## Saccharomyces cerevisiae BEM3 – GTPase-activating protein BEM3

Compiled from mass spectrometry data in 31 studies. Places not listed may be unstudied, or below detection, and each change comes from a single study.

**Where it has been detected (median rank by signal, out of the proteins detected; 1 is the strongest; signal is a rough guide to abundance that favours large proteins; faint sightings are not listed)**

• cultured cells | no. 2100 of 3800 (24 studies, middle half 1700 to 2400)

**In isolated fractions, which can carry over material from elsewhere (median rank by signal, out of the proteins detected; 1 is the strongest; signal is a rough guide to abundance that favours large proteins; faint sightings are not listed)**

• cultured cells, chromatin | no. 760 of 4600 (1 study)

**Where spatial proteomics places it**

• cytosol | yeast cells

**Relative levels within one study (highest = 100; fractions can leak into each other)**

• fractions of cultured cells: carbonate-washed membranes 100, crude membranes 85, ER membranes, Rtn1 immunoisolation 77, whole 56
• fractions of cultured cells: 30 kDa filter retentate 100, 50 kDa filter retentate 49, 100 kDa filter retentate 14

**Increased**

• Saccharomyces cerevisiae chemostat cultures at dilution rate 0.2 per hour; nitrogen limitation (C/N 30) vs carbon limitation: 1.5-fold (n=2)
• Saccharomyces cerevisiae chemostat cultures at dilution rate 0.2 per hour; nitrogen limitation (C/N 50) vs carbon limitation: 1.4-fold (n=2)

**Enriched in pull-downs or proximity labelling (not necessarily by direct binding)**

• anti-GFP pull-downs from Saccharomyces cerevisiae cells expressing GFP or GFP-Sgt1; GFP-Sgt1 pull-down vs GFP alone, at 30 °C: 2.2-fold (n=4)

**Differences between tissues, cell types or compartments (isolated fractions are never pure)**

• Saccharomyces cerevisiae cells expressing Elo3 bait grown in SCD complete medium; Elo3-isolated ER membranes vs whole cell lysate: 2.2-fold higher (n=3)
• Saccharomyces cerevisiae cells expressing Rtn1 bait grown in SCD complete medium; Rtn1-isolated ER membranes vs whole cell lysate: 2.2-fold higher (n=3)

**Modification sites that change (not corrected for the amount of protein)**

• S181 and/or S185 phosphorylation (P32873): Saccharomyces cerevisiae BY4741 cells; starvation vs exponential growth: quantified only in Exponential (n=2)
• S206 phosphorylation (P32873): Saccharomyces cerevisiae cells grown in SD medium; PKA inhibitor vs untreated, in exponential growth: 4.4-fold lower (n=3)
• S206 phosphorylation (P32873): Saccharomyces cerevisiae cells grown in SD medium; heat shock vs exponential growth, both untreated: 5.5-fold lower (n=3)
• S206 phosphorylation (P32873): Saccharomyces cerevisiae BY4741 cells; starvation vs exponential growth: quantified only in Exponential (n=2)
• S210 phosphorylation (P32873): Saccharomyces cerevisiae cells grown in SD medium; PKA inhibitor vs untreated, in exponential growth: 4.3-fold lower (n=3)
• S210 phosphorylation (P32873): Saccharomyces cerevisiae BY4741 cells; starvation vs exponential growth: quantified only in Exponential (n=2)
• S222 phosphorylation (P32873): Saccharomyces cerevisiae BY4741 cells; starvation vs exponential growth: quantified only in Exponential (n=2)
• S229 phosphorylation (P32873): Saccharomyces cerevisiae BY4741 cells; starvation vs exponential growth: quantified only in Exponential (n=2)
• S254 phosphorylation (P32873): Saccharomyces cerevisiae BY4741 cells; starvation vs exponential growth: quantified only in Exponential (n=2)
• S261 phosphorylation (P32873): Saccharomyces cerevisiae wild-type cells grown in synthetic dextrose complete medium; nitrogen starvation vs exponential growth, wild type: 16-fold higher (n=6)
• S272 phosphorylation (P32873): Saccharomyces cerevisiae wild-type cells grown in synthetic dextrose complete medium; nitrogen starvation vs exponential growth, wild type: 1.6-fold higher (n=6)
• S308 phosphorylation (P32873): Saccharomyces cerevisiae BY4741 cells; starvation vs exponential growth: 4-fold lower (n=2)
• S309 phosphorylation (P32873): Saccharomyces cerevisiae wild-type cells grown in synthetic dextrose complete medium; nitrogen starvation vs exponential growth, wild type: 2.1-fold lower (n=6)
• S31 phosphorylation (P32873): Saccharomyces cerevisiae BY4741 cells; starvation vs exponential growth: 6.1-fold higher (n=2)
• S324 phosphorylation (P32873): Saccharomyces cerevisiae cells grown in SD medium; PKA inhibitor vs untreated, in exponential growth: 2.6-fold lower (n=3)
• S324 phosphorylation (P32873): Saccharomyces cerevisiae BY4741 cells; starvation vs exponential growth: quantified only in Exponential (n=2)
• S392 phosphorylation (P32873): Saccharomyces cerevisiae cells grown in SD medium; heat shock vs exponential growth, both untreated: quantified only in exponential untreated (n=3)
• S396 phosphorylation (P32873): Saccharomyces cerevisiae cells grown in SD medium; heat shock vs exponential growth, both untreated: 3.1-fold higher (n=3)
• S396 phosphorylation (P32873): Saccharomyces cerevisiae BY4741 cells; starvation vs exponential growth: quantified only in Exponential (n=2)
• S423 phosphorylation (P32873): Saccharomyces cerevisiae BY4741 cells; starvation vs exponential growth: 2-fold higher (n=2)
• S488 phosphorylation (P32873): Saccharomyces cerevisiae cells grown in SD medium; 8 days of starvation vs exponential growth, both untreated: quantified only in day 8 untreated (n=3)
• T219 phosphorylation (P32873): Saccharomyces cerevisiae wild-type cells grown in synthetic dextrose complete medium; nitrogen starvation vs exponential growth, wild type: 2.7-fold lower (n=6)
• T388 phosphorylation (P32873): Saccharomyces cerevisiae BY4741 cells; starvation vs exponential growth: 4.2-fold lower (n=2)
• T464 phosphorylation (P32873): Saccharomyces cerevisiae wild-type cells grown in synthetic dextrose complete medium; nitrogen starvation vs exponential growth, wild type: 1.6-fold lower (n=6)
• T466 phosphorylation (P32873): Saccharomyces cerevisiae wild-type cells grown in synthetic dextrose complete medium; nitrogen starvation vs exponential growth, wild type: 2-fold lower (n=6)
• T491 phosphorylation (P32873): Saccharomyces cerevisiae wild-type cells grown in synthetic dextrose complete medium; nitrogen starvation vs exponential growth, wild type: 1.7-fold lower (n=6)